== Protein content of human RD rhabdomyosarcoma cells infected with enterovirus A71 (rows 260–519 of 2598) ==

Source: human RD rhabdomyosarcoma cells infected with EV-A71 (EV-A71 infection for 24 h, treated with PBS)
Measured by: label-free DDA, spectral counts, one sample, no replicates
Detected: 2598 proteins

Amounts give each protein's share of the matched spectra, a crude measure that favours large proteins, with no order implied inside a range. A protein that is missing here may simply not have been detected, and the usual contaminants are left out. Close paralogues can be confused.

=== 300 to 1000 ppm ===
AARS1 Alanine--tRNA ligase, cytoplasmic [P49588]
ABCE1 ATP-binding cassette sub-family E member 1 [P61221]
ACAT2 Acetyl-CoA acetyltransferase, cytosolic [Q9BWD1]
ACIN1 Apoptotic chromatin condensation inducer in the nucleus [Q9UKV3]
ACSL3 Fatty acid CoA ligase Acsl3 [O95573]
ACTA2 Actin, aortic smooth muscle [P62736]
ACTR1A Alpha-centractin [P61163]
AHSA1 Activator of 90 kDa heat shock protein ATPase homolog 1 [O95433]
AIMP1 Aminoacyl tRNA synthase complex-interacting multifunctional protein 1 [Q12904]
AK2 Adenylate kinase 2, mitochondrial [P54819]
AKR1A1 Aldo-keto reductase family 1 member A1 [P14550]
AP2B1 AP-2 complex subunit beta [P63010]
ARPC2 Actin-related protein 2/3 complex subunit 2 [O15144]
ATP1A1 Sodium/potassium-transporting ATPase subunit alpha-1 [P05023]
ATP2A2 Sarcoplasmic/endoplasmic reticulum calcium ATPase 2 [P16615]
ATP2B1 Plasma membrane calcium-transporting ATPase 1 [P20020]
ATP6V1A V-type proton ATPase catalytic subunit A [P38606]
BAZ1B Tyrosine-protein kinase BAZ1B [Q9UIG0]
BIN1 Myc box-dependent-interacting protein 1 [O00499]
CAPZB F-actin-capping protein subunit beta [P47756]
CCAR2 Cell cycle and apoptosis regulator protein 2 [Q8N163]
CCDC47 PAT complex subunit CCDC47 [Q96A33]
CDC37 Hsp90 co-chaperone Cdc37 [Q16543]
CDC5L Cell division cycle 5-like protein [Q99459]
CHORDC1 Cysteine and histidine-rich domain-containing protein 1 [Q9UHD1]
CKAP4 Cytoskeleton-associated protein 4 [Q07065]
CLIC1 Chloride intracellular channel protein 1 [O00299]
CNN3 Calponin-3 [Q15417]
CNP 2',3'-cyclic-nucleotide 3'-phosphodiesterase [P09543]
COPA Coatomer subunit alpha [P53621]
COPB1 Coatomer subunit beta [P53618]
COPB2 Coatomer subunit beta' [P35606]
CORO1C Coronin-1C [Q9ULV4]
CRABP2 Cellular retinoic acid-binding protein 2 [P29373]
CRTAP Cartilage-associated protein [O75718]
CS Citrate synthase, mitochondrial [O75390]
CSE1L Exportin-2 [P55060]
CSNK2A1 Casein kinase II subunit alpha [P68400]
CTNNA1 Catenin alpha-1 [P35221]
CTPS1 CTP synthase 1 [P17812]
DAG1 Dystroglycan 1 [Q14118]
DDB1 DNA damage-binding protein 1 [Q16531]
DDX1 ATP-dependent RNA helicase DDX1 [Q92499]
DDX23 Probable ATP-dependent RNA helicase DDX23 [Q9BUQ8]
DDX27 Probable ATP-dependent RNA helicase DDX27 [Q96GQ7]
DNAJA1 DnaJ homolog subfamily A member 1 [P31689]
DNAJB1 DnaJ homolog subfamily B member 1 [P25685]
DNAJC2 DnaJ homolog subfamily C member 2 [Q99543]
DNAJC9 DnaJ homolog subfamily C member 9 [Q8WXX5]
DNM2 Dynamin-2 [P50570]
DPYSL2 Dihydropyrimidinase-related protein 2 [Q16555]
EFTUD2 116 kDa U5 small nuclear ribonucleoprotein component [Q15029]
EHD1 EH domain-containing protein 1 [Q9H4M9]
EIF2S1 Eukaryotic translation initiation factor 2 subunit 1 [P05198]
EIF2S3 Eukaryotic translation initiation factor 2 subunit 3 [P41091]
EIF3D Eukaryotic translation initiation factor 3 subunit D [O15371]
EIF3E Eukaryotic translation initiation factor 3 subunit E [P60228]
EIF3G Eukaryotic translation initiation factor 3 subunit G [O75821]
EIF3H Eukaryotic translation initiation factor 3 subunit H [O15372]
EIF3J Eukaryotic translation initiation factor 3 subunit J [O75822]
EIF3L Eukaryotic translation initiation factor 3 subunit L [Q9Y262]
EIF4A3 Eukaryotic initiation factor 4A-III [P38919]
EIF4B Eukaryotic translation initiation factor 4B [P23588]
EIF5A Eukaryotic translation initiation factor 5A-1 [P63241]
EPB41L2 Band 4.1-like protein 2 [O43491]
ERO1A ERO1-like protein alpha [Q96HE7]
ERP44 Endoplasmic reticulum resident protein 44 [Q9BS26]
ETF1 Eukaryotic peptide chain release factor subunit 1 [P62495]
FARSB Phenylalanine--tRNA ligase beta subunit [Q9NSD9]
FBL rRNA 2'-O-methyltransferase fibrillarin [P22087]
FKBP10 Peptidyl-prolyl cis-trans isomerase FKBP10 [Q96AY3]
FKBP5 Peptidyl-prolyl cis-trans isomerase FKBP5 [Q13451]
FTSJ3 pre-rRNA 2'-O-ribose RNA methyltransferase FTSJ3 [Q8IY81]
FUBP3 Far upstream element-binding protein 3 [Q96I24]
FUS RNA-binding protein FUS [P35637]
GCN1 Stalled ribosome sensor GCN1 [Q92616]
GMPS GMP synthase [glutamine-hydrolyzing] [P49915]
GNL3 Guanine nucleotide-binding protein-like 3 [Q9BVP2]
GOT1 Aspartate aminotransferase, cytoplasmic [P17174]
GPC1 Glypican-1 [P35052]
GPI Glucose-6-phosphate isomerase [P06744]
GSPT1 Eukaryotic peptide chain release factor GTP-binding subunit ERF3A [P15170]
GSTO1 Glutathione S-transferase omega-1 [P78417]
GSTP1 Glutathione S-transferase P [P09211]
GTF2I General transcription factor II-I [P78347]
H1-3 Histone H1.3 [P16402]
HADHB Trifunctional enzyme subunit beta, mitochondrial [P55084]
HARS1 Histidine--tRNA ligase, cytoplasmic [P12081]
HK1 Hexokinase-1 [P19367]
HNRNPDL Heterogeneous nuclear ribonucleoprotein D-like [O14979]
HNRNPF Heterogeneous nuclear ribonucleoprotein F [P52597]
HNRNPH1 Heterogeneous nuclear ribonucleoprotein H [P31943]
HP1BP3 Heterochromatin protein 1-binding protein 3 [Q5SSJ5]
HSD17B4 Peroxisomal multifunctional enzyme type 2 [P51659]
HSPA1A Heat shock 70 kDa protein 1A [P0DMV8]
HSPB1 Heat shock protein beta-1 [P04792]
HSPE1 10 kDa heat shock protein, mitochondrial [P61604]
HSPH1 Heat shock protein 105 kDa [Q92598]
IDH1 Isocitrate dehydrogenase [NADP] cytoplasmic [O75874]
IGF2BP1 Insulin-like growth factor 2 mRNA-binding protein 1 [Q9NZI8]
IK Protein Red [Q13123]
ILK Scaffold protein ILK [Q13418]
IPO5 Importin-5 [O00410]
ITGB1 Integrin beta-1 [P05556]
KLC1 Kinesin light chain 1 [Q07866]
KPNB1 Importin subunit beta-1 [Q14974]
LAMC1 Laminin subunit gamma-1 [P11047]
LAP3 Cytosol aminopeptidase [P28838]
LIMA1 LIM domain and actin-binding protein 1 [Q9UHB6]
LONP1 Lon protease homolog, mitochondrial [P36776]
LRPAP1 Alpha-2-macroglobulin receptor-associated protein [P30533]
LRRC47 Leucine-rich repeat-containing protein 47 [Q8N1G4]
LRRC59 Leucine-rich repeat-containing protein 59 [Q96AG4]
LTA4H Leukotriene A-4 hydrolase [P09960]
LYAR Cell growth-regulating nucleolar protein [Q9NX58]
MACROH2A1 Core histone macro-H2A.1 [O75367]
MACROH2A2 Core histone macro-H2A.2 [Q9P0M6]
MAP1B Microtubule-associated protein 1B [P46821]
MAP2 Microtubule-associated protein 2 [P11137]
MAPK1 Mitogen-activated protein kinase 1 [P28482]
MAPRE1 Microtubule-associated protein RP/EB family member 1 [Q15691]
MAT2A S-adenosylmethionine synthase isoform type-2 [P31153]
MCM4 DNA replication licensing factor MCM4 [P33991]
MCM7 DNA replication licensing factor MCM7 [P33993]
MDH1 Malate dehydrogenase, cytoplasmic [P40925]
MME Neprilysin [P08473]
MRTO4 mRNA turnover protein 4 homolog [Q9UKD2]
MSH6 DNA mismatch repair protein Msh6 [P52701]
MTDH Protein LYRIC [Q86UE4]
MTHFD1 C-1-tetrahydrofolate synthase, cytoplasmic [P11586]
NAT10 RNA cytidine acetyltransferase [Q9H0A0]
NCAM1 Neural cell adhesion molecule 1 [P13591]
NOLC1 Nucleolar and coiled-body phosphoprotein 1 [Q14978]
NPM1 Nucleophosmin [P06748]
NSUN2 RNA cytosine C(5)-methyltransferase NSUN2 [Q08J23]
NUP93 Nuclear pore complex protein Nup93 [Q8N1F7]
OAT Ornithine aminotransferase, mitochondrial [P04181]
P3H1 Prolyl 3-hydroxylase 1 [Q32P28]
P4HB Protein disulfide-isomerase [P07237]
PABPC4 Polyadenylate-binding protein 4 [Q13310]
PAFAH1B1 Platelet-activating factor acetylhydrolase IB subunit beta [P43034]
PAK2 Serine/threonine-protein kinase PAK 2 [Q13177]
PARK7 Parkinson disease protein 7 [Q99497]
PBXIP1 Pre-B-cell leukemia transcription factor-interacting protein 1 [Q96AQ6]
PDCD6IP Programmed cell death 6-interacting protein [Q8WUM4]
PDIA6 Protein disulfide-isomerase A6 [Q15084]
PEBP1 Phosphatidylethanolamine-binding protein 1 [P30086]
PES1 Pescadillo homolog [O00541]
PFAS Phosphoribosylformylglycinamidine synthase [O15067]
PFKM ATP-dependent 6-phosphofructokinase, muscle type [P08237]
PFKP ATP-dependent 6-phosphofructokinase, platelet type [Q01813]
PHB1 Prohibitin 1 [P35232]
PHB2 Prohibitin-2 [Q99623]
PHGDH D-3-phosphoglycerate dehydrogenase [O43175]
PITPNB Phosphatidylinositol transfer protein beta isoform [P48739]
PLD3 5'-3' exonuclease PLD3 [Q8IV08]
PLOD2 Procollagen-lysine,2-oxoglutarate 5-dioxygenase 2 [O00469]
POGLUT3 Protein O-glucosyltransferase 3 [Q7Z4H8]
PPA1 Inorganic pyrophosphatase [Q15181]
PPP1CC Serine/threonine-protein phosphatase PP1-gamma catalytic subunit [P36873]
PPP2CB Serine/threonine-protein phosphatase 2A catalytic subunit beta isoform [P62714]
PPP2R1A Serine/threonine-protein phosphatase 2A 65 kDa regulatory subunit A alpha isoform [P30153]
PREP Prolyl endopeptidase [P48147]
PRMT1 Protein arginine N-methyltransferase 1 [Q99873]
PRXL2A Peroxiredoxin-like 2A [Q9BRX8]
PSAT1 Phosphoserine aminotransferase [Q9Y617]
PSMA1 Proteasome subunit alpha type-1 [P25786]
PSMA4 Proteasome subunit alpha type-4 [P25789]
PSMA6 Proteasome subunit alpha type-6 [P60900]
PSMA7 Proteasome subunit alpha type-7 [O14818]
PSMC3 26S proteasome regulatory subunit 6A [P17980]
PSMC4 26S proteasome regulatory subunit 6B [P43686]
PSMC6 26S proteasome regulatory subunit 10B [P62333]
PSMD1 26S proteasome non-ATPase regulatory subunit 1 [Q99460]
PSMD12 26S proteasome non-ATPase regulatory subunit 12 [O00232]
PSMD13 26S proteasome non-ATPase regulatory subunit 13 [Q9UNM6]
PSMD3 26S proteasome non-ATPase regulatory subunit 3 [O43242]
PSME1 Proteasome activator complex subunit 1 [Q06323]
PTBP1 Polypyrimidine tract-binding protein 1 [P26599]
PTK7 Inactive tyrosine-protein kinase 7 [Q13308]
QARS1 Glutamine--tRNA ligase [P47897]
RAB11B Ras-related protein Rab-11B [Q15907]
RAB14 Ras-related protein Rab-14 [P61106]
RAB1A Ras-related protein Rab-1A [P62820]
RAB7A Ras-related protein Rab-7a [P51149]
RALY RNA-binding protein Raly [Q9UKM9]
RANBP2 E3 SUMO-protein ligase RanBP2 [P49792]
RANGAP1 Ran GTPase-activating protein 1 [P46060]
RARS1 Arginine--tRNA ligase, cytoplasmic [P54136]
RBBP4 Histone-binding protein RBBP4 [Q09028]
RBM14 RNA-binding protein 14 [Q96PK6]
RBM28 RNA-binding protein 28 [Q9NW13]
RCC1 Regulator of chromosome condensation [P18754]
RCC2 Protein RCC2 [Q9P258]
RHOA Transforming protein RhoA [P61586]
RPA1 Replication protein A 70 kDa DNA-binding subunit [P27694]
RPL10 Large ribosomal subunit protein uL16 [P27635]
RPL10A Large ribosomal subunit protein uL1 [P62906]
RPL13A Large ribosomal subunit protein uL13 [P40429]
RPL18A Large ribosomal subunit protein eL20 [Q02543]
RPL23A Large ribosomal subunit protein uL23 [P62750]
RPL26 Large ribosomal subunit protein uL24 [P61254]
RPL32 Large ribosomal subunit protein eL32 [P62910]
RPL9 Large ribosomal subunit protein uL6 [P32969]
RPLP0 Large ribosomal subunit protein uL10 [P05388]
RPS10 Small ribosomal subunit protein eS10 [P46783]
RPS11 Small ribosomal subunit protein uS17 [P62280]
RPS13 Small ribosomal subunit protein uS15 [P62277]
RPS15A Small ribosomal subunit protein uS8 [P62244]
RPS16 Small ribosomal subunit protein uS9 [P62249]
RPS19 Small ribosomal subunit protein eS19 [P39019]
RPS2 Small ribosomal subunit protein uS5 [P15880]
RPS24 Small ribosomal subunit protein eS24 [P62847]
RPS5 Small ribosomal subunit protein uS7 [P46782]
RPS6 Small ribosomal subunit protein eS6 [P62753]
RPS7 Small ribosomal subunit protein eS7 [P62081]
RRBP1 Ribosome-binding protein 1 [Q9P2E9]
RRM1 Ribonucleoside-diphosphate reductase large subunit [P23921]
RTCB RNA-splicing ligase RtcB homolog [Q9Y3I0]
RTF1 RNA polymerase-associated protein RTF1 homolog [Q92541]
SAE1 SUMO-activating enzyme subunit 1 [Q9UBE0]
SARS1 Serine--tRNA ligase, cytoplasmic [P49591]
SBDS Ribosome maturation protein SBDS [Q9Y3A5]
SEPTIN11 Septin-11 [Q9NVA2]
SEPTIN2 Septin-2 [Q15019]
SEPTIN9 Septin-9 [Q9UHD8]
SF3A1 Splicing factor 3A subunit 1 [Q15459]
SF3A3 Splicing factor 3A subunit 3 [Q12874]
SF3B3 Splicing factor 3B subunit 3 [Q15393]
SH3GL1 Endophilin-A2 [Q99961]
SLC25A24 Mitochondrial adenyl nucleotide antiporter SLC25A24 [Q6NUK1]
SMC3 Structural maintenance of chromosomes protein 3 [Q9UQE7]
SMC4 Structural maintenance of chromosomes protein 4 [Q9NTJ3]
SNW1 SNW domain-containing protein 1 [Q13573]
SPATS2L SPATS2-like protein [Q9NUQ6]
SRP68 Signal recognition particle subunit SRP68 [Q9UHB9]
STRAP Serine-threonine kinase receptor-associated protein [Q9Y3F4]
SUB1 Activated RNA polymerase II transcriptional coactivator p15 [P53999]
TALDO1 Transaldolase [P37837]
TCOF1 Treacle protein [Q13428]
TIMM44 Mitochondrial import inner membrane translocase subunit TIM44 [O43615]
TOMM34 Mitochondrial import receptor subunit TOM34 [Q15785]
TOR1AIP1 Torsin-1A-interacting protein 1 [Q5JTV8]
TRAP1 Heat shock protein 75 kDa, mitochondrial [Q12931]
TUBB3 Tubulin beta-3 chain [Q13509]
TXLNA Alpha-taxilin [P40222]
U2AF2 Splicing factor U2AF 65 kDa subunit [P26368]
UBA2 SUMO-activating enzyme subunit 2 [Q9UBT2]
UGDH UDP-glucose 6-dehydrogenase [O60701]
UHRF1 E3 ubiquitin-protein ligase UHRF1 [Q96T88]
USP5 Ubiquitin carboxyl-terminal hydrolase 5 [P45974]
VARS1 Valine--tRNA ligase [P26640]
VDAC2 Non-selective voltage-gated ion channel VDAC2 [P45880]
WARS1 Tryptophan--tRNA ligase, cytoplasmic [P23381]
WDR1 WD repeat-containing protein 1 [O75083]
XPO1 Exportin-1 [O14980]
YBX1 Y-box-binding protein 1 [P67809]
YWHAQ 14-3-3 protein theta [P27348]
ZC3H15 Zinc finger CCCH domain-containing protein 15 [Q8WU90]
ZNF326 DBIRD complex subunit ZNF326 [Q5BKZ1]